Homo sapiens Casein kinase I isoform gamma-3 (CSNK1G3) [Q9Y6M4]

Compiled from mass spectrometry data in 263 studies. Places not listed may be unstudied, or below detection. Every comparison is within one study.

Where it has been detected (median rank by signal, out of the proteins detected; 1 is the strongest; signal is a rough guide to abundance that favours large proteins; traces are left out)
- sperm  rank 1200 of 5000 (3 studies, 940 to 2300)
- articular chondrocytes  rank 2000 of 7200 (1 study)
- iPSC-derived midbrain progenitor cells  rank 2000 of 6700 (1 study)
- white matter  rank 2300 of 6900 (1 study)
- fibroblasts (Homo sapiens with Human betaherpesvirus 5)  rank 2300 of 6900 (1 study)
- A549 cells (Homo sapiens with Simian adenovirus Y25 with Severe acute respiratory syndrome coronavirus 2)  rank 2200 of 6400 (1 study)
- D283 Med cells  rank 2700 of 9600 (1 study)
- MFM223 and MDA-MB-231 cells  rank 2300 of 6900 (1 study)
- soleus muscle  rank 2100 of 5800 (1 study)
- brain  rank 2300 of 5500 (2 studies, 1600 to 3000)
- hippocampal graft (Homo sapiens with Mus musculus)  rank 2900 of 7600 (1 study)
- COR-L24 cells  rank 3100 of 8500 (1 study)
- MEL202 R625G-DEG cells  rank 3100 of 7900 (1 study)
- MIA PaCa-2 cells  rank 3200 of 8600 (1 study)
- cerebral cortex  rank 2600 of 5600 (3 studies, 2400 to 3800)
- premotor cortex  rank 2100 of 3700 (1 study)
- BT-549 cells  rank 3000 of 7200 (2 studies, 2400 to 3600)
- HFF-1 cells (Homo sapiens with Human betaherpesvirus 5)  rank 2500 of 5100 (1 study)
- fibroblasts  rank 3000 of 7200 (2 studies, 2700 to 3300)
- proximal tubular epithelial cells  rank 2900 of 6400 (1 study)
- frontal cortex  rank 2700 of 5500 (2 studies, 2200 to 3200)
- prostate cancer cells  rank 3600 of 9600 (1 study)
- KM12 cells  rank 3000 of 6700 (1 study)
- cerebral organoids  rank 3100 of 7300 (2 studies, 2400 to 3900)
- HAP1 cells  rank 3200 of 7200 (3 studies, 2100 to 3500)
- Panc-1 cells  rank 3100 of 6900 (2 studies, 2400 to 3800)
- valve interstitial cells  rank 3300 of 7600 (1 study)
- WM239A cells  rank 3300 of 7200 (1 study)
- Huh7 cells  rank 3300 of 7400 (7 studies, 2800 to 6600)
- organotypic epidermis  rank 3200 of 6700 (1 study)
- endothelial cells  rank 2600 of 4300 (1 study)
- pancreatic cancer cells  rank 3300 of 7000 (2 studies, 3000 to 3600)
- temporal cortex  rank 2900 of 5300 (1 study)
- patient-derived tumoroids  rank 3300 of 6600 (1 study)
- glioma stem cells  rank 3400 of 7000 (1 study)
- HT-1080 cells  rank 3800 of 8900 (1 study)
- hESC-derived organoids  rank 3400 of 7200 (1 study)
- A673 cells  rank 3300 of 6300 (1 study)
- CD4+ T cells  rank 3600 of 7700 (1 study)
- peripheral blood mononuclear cells  rank 3400 of 6600 (1 study)
- occipital artery  rank 2700 of 4200 (1 study)
- Huh7 cells (Homo sapiens with SARS coronavirus)  rank 3400 of 6500 (1 study)
- OV231 cells  rank 3600 of 7200 (1 study)
- HCT116 cells  rank 3700 of 7700 (6 studies, 2800 to 4600)
- Ewing sarcoma cells  rank 3600 of 7300 (1 study)
- HaCaT cells  rank 3900 of 8400 (3 studies, 3800 to 4900)
- SW1463 cells  rank 3900 of 8600 (1 study)
- colorectal cancer organoids  rank 3400 of 6300 (2 studies, 3100 to 3700)
- embryoid bodies  rank 4200 of 9500 (1 study)
- 1321N1 cells  rank 4400 of 11000 (1 study)
- neutrophils  rank 3000 of 5000 (1 study)
- liver sinusoidal endothelial cells  rank 3600 of 6800 (1 study)
- induced neurons  rank 3800 of 7600 (3 studies, 3500 to 4300)
- LS1034 cells  rank 3900 of 7900 (1 study)
- HEK293 cells  rank 3700 of 7400 (18 studies, middle half 3400 to 4200)
- SU.86.86 cells  rank 3900 of 7900 (1 study)
- keratinocytes  rank 3100 of 4900 (1 study)
- nasal mucosa  rank 2800 of 4000 (1 study)
- cortical organoids  rank 3400 of 6100 (1 study)
- umbilical vein endothelial cells  rank 3500 of 6200 (2 studies, 3200 to 3800)
- U2OS cells  rank 3900 of 7800 (6 studies, 1400 to 5800)
- MDA-MB-231-LM2 cells  rank 3300 of 5600 (1 study)
- SW480 cells  rank 4100 of 8500 (3 studies, 2800 to 5500)
- H441 cells  rank 3900 of 7700 (2 studies, 3700 to 4100)
- IMR-90 cells  rank 4000 of 8100 (1 study)
- iPSC-derived neurons  rank 3700 of 6900 (3 studies, 2300 to 5500)
- colon organoids  rank 3900 of 7500 (1 study)
- PEO1 cells  rank 3600 of 6300 (1 study)
- iPSC-derived cortical neurons  rank 3100 of 4600 (1 study)
- RKO cells  rank 3600 of 6300 (2 studies, 3300 to 4000)
- KYSE-270 cells  rank 4100 of 8300 (1 study)
- transplanted colon organoids  rank 3800 of 6700 (1 study)
- giant cell tumor of bone cells  rank 3900 of 7000 (1 study)
- A375 cells  rank 3700 of 6400 (4 studies, 3000 to 3900)
- K029A cells  rank 3700 of 6300 (1 study)
- HaCaT cells (Homo sapiens with Human alphaherpesvirus 1)  rank 3800 of 6600 (1 study)
- entorhinal cortex  rank 3200 of 4800 (1 study)
- HEK293T cells  rank 4100 of 7600 (9 studies, middle half 3900 to 4500)
- LM2 cells  rank 4000 of 7400 (1 study)
- SEM cells  rank 4300 of 8100 (1 study)
- kidney tubular epithelial cells  rank 4500 of 9200 (1 study)
- gastric cancer cell lines  rank 4100 of 7500 (1 study)
- substantia nigra  rank 3400 of 5200 (1 study)
- dermal fibroblasts  rank 3800 of 6400 (3 studies, 3800 to 5700)
- induced pluripotent stem cells  rank 4200 of 8000 (9 studies, middle half 4100 to 4300)
- H1299 cells  rank 4100 of 7500 (2 studies, 3300 to 5000)
- MV4-11 cells  rank 4100 of 7400 (3 studies, 3600 to 5100)
- LNCaP cells  rank 3800 of 6400 (2 studies, 3600 to 4000)
- Ramos cells  rank 3900 of 6700 (2 studies, 3900 to 4000)
- U-87 MG cells  rank 4200 of 7900 (2 studies, 4100 to 4300)
- MCF-7 cells  rank 4000 of 7100 (8 studies, middle half 2700 to 4300)
- pleura  rank 3600 of 5500 (1 study)
- SW620 cells  rank 3900 of 6500 (1 study)
- HT-29 cells  rank 4600 of 9100 (3 studies, 3300 to 4800)
- SK-N-BE(2) cells  rank 4200 of 7600 (1 study)
- HFFF-TERT fibroblasts (Homo sapiens with Human betaherpesvirus 5)  rank 4100 of 7000 (2 studies, 3200 to 4900)
- THP-1 macrophages (Homo sapiens with Vaccinia virus)  rank 4100 of 7200 (1 study)
- A549-hACE2 cells (Homo sapiens with Severe acute respiratory syndrome coronavirus 2)  rank 4000 of 6700 (1 study)
- A549 cells  rank 4400 of 7900 (11 studies, middle half 3800 to 5200)
- TT cells  rank 4400 of 8100 (1 study)
- metastatic pancreatic ductal adenocarcinoma tumor  rank 4100 of 7000 (1 study)
- OVCAR-3 cells  rank 4600 of 8700 (2 studies, 3800 to 5400)
- Jurkat cells  rank 4300 of 7700 (2 studies, 3400 to 5300)
- MDA-MB-468 cells  rank 5200 of 11000 (1 study)
- MDA-MB-231 cells  rank 4000 of 6500 (8 studies, middle half 3700 to 4500)
- A549-hACE2 cells  rank 4100 of 6700 (1 study)
- SK-MEL-2 cells  rank 4100 of 6600 (1 study)
- skin  rank 3700 of 5400 (1 study)
- PSN1 cells  rank 4800 of 8900 (1 study)
- HFF-1 cells  rank 4300 of 7200 (2 studies, 2900 to 5700)
- cancer cell lines  rank 4300 of 7300 (1 study)
- THP-1 macrophages  rank 4300 of 7100 (1 study)
- HepG2 cells  rank 4600 of 8200 (6 studies, 3100 to 5500)
- T47D cells  rank 4100 of 6400 (2 studies, 4000 to 4200)
- lentoid bodies  rank 4800 of 8700 (1 study)
- T-REx-293 cells  rank 4800 of 8900 (1 study)
- U937 cells  rank 4100 of 6400 (1 study)
- hepatic stellate cells  rank 4200 of 6400 (1 study)
- MCF10A cells  rank 4400 of 7200 (5 studies, 3000 to 5100)
- A549 cells (Homo sapiens with Influenza A virus)  rank 4900 of 8800 (2 studies, 4300 to 5400)
- GAMG cells  rank 4300 of 7000 (2 studies, 4100 to 4600)
- pericytes  rank 4200 of 6500 (1 study)
- DU145 cells  rank 4100 of 6000 (1 study)
- SK-MEL-28 cells  rank 5500 of 11000 (1 study)
- cultured adipocytes  rank 4100 of 6000 (1 study)
- bone marrow mesenchymal stem cells  rank 4400 of 7100 (1 study)
- trophectoderm-like cells  rank 4900 of 8600 (1 study)
- midbrain organoids  rank 4200 of 6300 (1 study)
- prefrontal cortex  rank 4900 of 8500 (1 study)
- monocyte-derived macrophages  rank 4300 of 6300 (2 studies, 3900 to 4600)
- DLD-1 cells  rank 5100 of 8900 (3 studies, 3200 to 5600)
- iPSC-derived cardiomyocytes  rank 5700 of 11000 (1 study)
- BE(2)-C cells  rank 4700 of 7400 (1 study)
- U1 cells (Homo sapiens with Human immunodeficiency virus 1)  rank 4400 of 6400 (1 study)
- HFFF-TERT fibroblasts (Homo sapiens with human cytomegalovirus)  rank 4700 of 7300 (1 study)
- K562 cells  rank 4700 of 7300 (5 studies, 4500 to 4800)
- osteoblasts  rank 4600 of 7100 (1 study)
- SNU-C5 cells (Homo sapiens with Escherichia coli)  rank 5200 of 9100 (1 study)
- osteosarcoma cells  rank 4600 of 7100 (1 study)
- liver metastasis  rank 4600 of 7000 (1 study)
- HMC3 cells  rank 4900 of 8100 (2 studies, 4700 to 5100)
- H460 cells  rank 4400 of 6500 (1 study)
- SNU-C5 cells  rank 4900 of 8000 (1 study)
- SNU-423 cells  rank 4500 of 6600 (1 study)
- colon goblet cells  rank 4600 of 6800 (1 study)
- N/TERT-1 keratinocytes  rank 4600 of 6900 (1 study)
- LS180 cells  rank 5800 of 11000 (1 study)
- PC-3 cells  rank 4800 of 7200 (2 studies, 4600 to 4900)
- pancreatic islets  rank 4700 of 6900 (1 study)
- iPSC-derived dopaminergic neurons  rank 5300 of 8800 (1 study)
- iPSC-derived macrophages  rank 5500 of 9100 (1 study)
- thoracic aorta  rank 4700 of 6800 (1 study)
- embryonic stem cells  rank 5500 of 9300 (2 studies, 5300 to 5700)
- skin organoid epidermis  rank 4800 of 7100 (1 study)
- Merkel cell carcinoma xenograft tumor (Homo sapiens with Mus musculus)  rank 6000 of 11000 (1 study)
- prostate cancer organoids  rank 4900 of 7100 (1 study)
- SH-SY5Y cells  rank 5700 of 9400 (3 studies, 5600 to 5700)
- foreskin fibroblasts  rank 5600 of 9000 (1 study)
- KCNR cells  rank 5600 of 8700 (1 study)
- lymphoma cell lines  rank 5800 of 9100 (1 study)
- Mast97 cells  rank 5800 of 8700 (1 study)
- MAST109 cells  rank 5800 of 8700 (1 study)
- blood outgrowth endothelial cells  rank 5800 of 8300 (1 study)

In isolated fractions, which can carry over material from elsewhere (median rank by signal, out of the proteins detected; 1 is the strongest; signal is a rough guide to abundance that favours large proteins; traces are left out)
- A549 cells, early endosomes (Homo sapiens with Influenza A virus)  rank 400 of 7400 (1 study)
- HEK293T cells, extracellular vesicles  rank 320 of 3400 (2 studies, 150 to 480)
- A549 cells, late endosomes (Homo sapiens with Influenza A virus)  rank 580 of 7200 (1 study)
- K562 cells, lysosomes  rank 720 of 3700 (1 study)
- LAPC-4 cells, extracellular vesicles  rank 960 of 5600 (1 study)
- NLF cells, plasma membrane  rank 860 of 4300 (1 study)
- IMR-5 cells, plasma membrane  rank 920 of 4500 (1 study)
- SK-N-BE(2)-C cells, plasma membrane  rank 970 of 4900 (1 study)
- lung adenocarcinoma cell lines, membranes  rank 660 of 2200 (1 study)
- K562 cells, lysosomal insoluble fraction  rank 850 of 3600 (1 study)
- NBL-S cells, plasma membrane  rank 1000 of 4800 (1 study)
- SH-SY5Y cells, plasma membrane  rank 1000 of 4600 (1 study)
- plasma cells, cell surface  rank 940 of 3500 (1 study)
- NB-EBC1 cells, plasma membrane  rank 1200 of 5000 (1 study)
- amniotic fluid, extracellular vesicles  rank 1100 of 4100 (2 studies, 830 to 1400)
- SK-N-AS cells, plasma membrane  rank 1200 of 4400 (1 study)
- cerebral cortex, synaptoneurosomes  rank 1500 of 5400 (1 study)
- fibroblasts, organelles  rank 1900 of 6700 (1 study)

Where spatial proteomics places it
- plasma membrane (UniProt gives cytoplasm)  U2OS cells, Flp-In 293 cells, iNeurons
- endoplasmic reticulum, including peroxisome (UniProt gives cytoplasm)  NCI-H322 cells, U251 cells

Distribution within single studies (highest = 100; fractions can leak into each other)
- autonomic ganglia cancer cell lines 100, stomach cancer cell lines 62, pleura cancer cell lines 61, soft tissue cancer cell lines 60, down to haematopoietic and lymphoid cancer cell lines 37
- BT-549 cells 100, LCC2 cells 62, HCC70 cells 61, HCC1954 cells 56, down to HCC1937 cells 32
- SUM185PE cells 100, BT-549 cells 88, MDA-MB-231 cells 67, MDA-MB-453 cells 51, down to MDA-MB-468 cells 41
- SUP-B15 cells cell surface 100, SEM cells cell surface 56, RS4;11 cells cell surface 30, BV-173 cells cell surface 27, down to TOM-1 cells cell surface 26
- COR-L24 cells 100, SU.86.86 cells 59, KYSE-270 cells 49, TT cells 44
- fractions of MDA-MB-231 cells: small extracellular vesicles 100, blebbisomes 42, motile vesicles 37, large extracellular vesicles 36

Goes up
- surgically resected breast tissue from patients with triple-negative breast cancer | triple-negative breast tumor vs matched adjacent non-tumor tissue | 1.5× (n=9)
- human Hap1 cells | chloroquine vs untreated | 1.4× (n=2)
- human Hap1 cells | chloroquine vs untreated, both DDI2 knockout | 1.4× (n=2)
- human HEK293 cells grown on galactose medium | HA-tagged Orf9b expression vs mock, in TOM70 knockdown cells | quantified only in KD Orf9b (n=4)
- human HEK293T cells | MG132 vs DMSO in complete medium | 3.1× (n=4)
- human HFFF-TERT fibroblasts | MG132 (from 2 h after infection) vs no MG132, in vaccinia virus infection at 12 h | 1.4× (n=3)
- human Ff-I01 iPSCs differentiated into hepatocyte-like cells in 2D culture | day 13 of differentiation vs day 0 iPSCs | 1.6× (n=3)
- human Ff-I01 iPSCs differentiated into hepatocyte-like cells in 2D culture | day 17 of differentiation vs day 0 iPSCs | 2× (n=2)
- human K029A melanoma cells | chronic BRAF-inhibitor resistant vs parental, both DMSO-treated | 1.5× (n=3)
- lysosomes isolated by Lyso-IP from human K562 CRISPRi cells (total lysosomal extract) | MYLIP knockdown vs non-targeting control | 1.5× (n=3)
- human MCF7 breast cancer cells | tamoxifen-resistant (TAMR) vs parental, both serum-starved and unstimulated | 1.7× (n=3)
- PMA-differentiated human THP-1 macrophages | MVA infection (12 h) vs mock-infected (12 h) | 1.4× (n=2)
- PMA-differentiated human THP-1 macrophages | MVA infection with cytosine arabinoside (12 h) vs mock-infected (12 h) | 1.4× (n=2)
- small extracellular vesicles from human triple-negative breast cancer cells | chloroquine vs untreated | 1.4× (n=3)
- tissue-engineered human veins | reconditioning with whole blood vs decellularized | 1.5× (n=15)

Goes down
- human A375 melanoma cells | riboflavin-deficient vs 1 µM riboflavin medium, 144 h | 1.6× (n=5)
- primary B cells isolated from human peripheral blood and cultured | EBV infection (4 days) vs uninfected | 1.3× (n=3)
- primary B cells isolated from human peripheral blood and cultured | EBV infection (7 days) vs uninfected | 1.5× (n=3)
- primary B cells isolated from human peripheral blood and cultured | EBV infection (14 days) vs uninfected | 1.6× (n=3)
- primary B cells isolated from human peripheral blood and cultured | EBV infection (28 days) vs uninfected | 1.7× (n=3)
- human Calu-3 lung adenocarcinoma cells | ancestral SARS-CoV-2 (7 days) vs UV-inactivated ancestral virus | 1.7× (n=3)
- human Calu-3 lung adenocarcinoma cells | ancestral SARS-CoV-2 (7 days) vs not infected | 1.7× (n=3)
- human Calu-3 lung adenocarcinoma cells | alpha variant SARS-CoV-2 (7 days) vs not infected | 1.5× (n=3)
- human HEK293T cells | chronic heat stress 39 °C for 1 day vs 37 °C, wild type | 1.5× (n=3)
- human HEK293T cells | chronic heat stress 39 °C for 4 days vs 37 °C, Hsp90α knockout | 1.7× (n=3)
- human HEK293T cells | MARCHF6 knockout vs non-targeting control | 1.6× (n=3)
- proliferative early-passage human IMR90 lung fibroblasts | Inflachromene (5 days) vs untreated | 1.5× (n=3)
- H9 human embryonic stem cells differentiating into induced neurons by NGN2 induction | day 4 vs day 0 of neuronal differentiation | 1.3× (n=2)
- H9 human embryonic stem cells differentiating into induced neurons by NGN2 induction | day 6 vs day 0 of neuronal differentiation | 1.3× (n=2)
- H9 human embryonic stem cells differentiating into induced neurons by NGN2 induction | day 8 vs day 0 of neuronal differentiation | 1.6× (n=2)
- H9 human embryonic stem cells differentiating into induced neurons by NGN2 induction | day 10 vs day 0 of neuronal differentiation | 1.5× (n=2)
- H9 human embryonic stem cells differentiating into induced neurons by NGN2 induction | day 12 vs day 0 of neuronal differentiation | 1.3× (n=2)
- human KOLF2.1J iPSCs differentiated into neurons in culture | day 3 of neuronal differentiation vs undifferentiated iPSCs | 1.6× (n=5)
- human KOLF2.1J iPSCs differentiated into neurons in culture | day 7 of neuronal differentiation vs undifferentiated iPSCs | 1.7× (n=5)
- immortalized human KM155C25 skeletal muscle satellite cells | differentiation day 3 (72 h) vs proliferating myoblasts (day -1) | 1.8× (n=3)
- immortalized human KM155C25 skeletal muscle satellite cells | differentiation day 4 (96 h) vs proliferating myoblasts (day -1) | 1.8× (n=3)
- membrane proteins from human lung adenocarcinoma cell lines | CL1-5 cell line vs CL1-0 cell line | 2.1× (n=3)
- human PaTu-8902 pancreatic cancer cells | 5 uM brequinar (7 days) vs DMSO | 1.3× (n=3)
- human PSN1 pancreatic cancer cells | JNJ-64619178 plus indisulam (96 h) vs DMSO | 1.6× (n=8)

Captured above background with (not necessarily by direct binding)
- anti-HA pull-downs from human A549 cells expressing HA-tagged viral proteins | HA-SARS-CoV-2 ORF3 pull-down vs control pull-down | 2.7× (n=4)
- PhastID proximity-labeling streptavidin pull-downs from human A549 cells | wild-type KRAS PhastID pull-down vs no-bait control | 14× (n=3)
- PhastID proximity-labeling streptavidin pull-downs from human A549 cells | KRAS G12C PhastID pull-down vs no-bait control | 12× (n=3)
- PhastID proximity-labeling streptavidin pull-downs from human A549 cells | KRAS G12D PhastID pull-down vs no-bait control | 6.1× (n=3)
- BirA*-FLAG bait BioID streptavidin pull-downs from human Flp-In T-REx 293 cells | Kir2.1 wild-type BioID vs transmembrane control BioID | quantified only in Kir2.1 WT (n=3)
- streptavidin pull-downs from human HEK293T cells | miniTurbo-CSNK1G3 (30 min biotin) vs miniTurbo-V5 alone (60 min biotin) | quantified only in CK1γ3 bait (n=3)
- NeutrAvidin pull-downs of clicked lipid-probe-labelled proteins from human HEK293T cells | YnPal probe vs palmitic acid control | quantified only in YnPal wild type (n=2)
- acyl-biotin exchange pull-downs from human HEK293T cells | with hydroxylamine vs without hydroxylamine | quantified only in with hydroxylamine (n=2)
- click chemistry streptavidin pull-downs (hydroxylamine eluted) from human HEK293T cells | alk-16 labelling vs DMSO, both hydroxylamine eluted | quantified only in alk-16 (n=3)

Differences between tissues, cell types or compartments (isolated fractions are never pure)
- Homo sapiens CD4+ T cells | membrane/organelle fraction vs cytosol, resting cells | 2.5× higher (n=3)
- Homo sapiens HEK293F cells | nuclear fraction vs cytoplasmic fraction | 3.1× higher (n=4)
- extracellular vesicles from conditioned medium of human Jurkat cells | 100,000 g pellet vs 10,000 g pellet | 1.9× higher (n=3)
- extracellular vesicles from human MDA-MB-231 breast cancer cells | MoVes vs small EVs | 2.6× lower (n=3)
- human SW480 colorectal cancer cells | small extracellular vesicles vs cell lysate | quantified only in SW480 sEV (n=3)
- human SW480 colorectal cancer cells | large extracellular vesicles vs cell lysate | quantified only in SW480 lEV (n=3)
- human SW620 colorectal cancer cells | small extracellular vesicles vs cell lysate | quantified only in SW620 sEV (n=3)
- human SW620 colorectal cancer cells | large extracellular vesicles vs cell lysate | quantified only in SW620 lEV (n=3)
- Homo sapiens trophectoderm stem cells | extracellular vesicles vs whole cell lysate | 24× higher (n=6)

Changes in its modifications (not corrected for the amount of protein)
- S344 phosphorylation (Q9Y6M4): human HepG2 cells | 10% serum (10 min) vs untreated | 6.1× higher (n=4)
- S392 phosphorylation (Q9Y6M4): human cardiac myocytes (HCM) in culture | 10% serum (10 min) vs untreated | 4.1× higher (n=4)
- T29 phosphorylation (Q9Y6M4): human OVCAR5 ovarian cancer cells | cisplatin for 24 h vs untreated, V5 control cells | quantified only in V5 cisplatin 24h (n=4)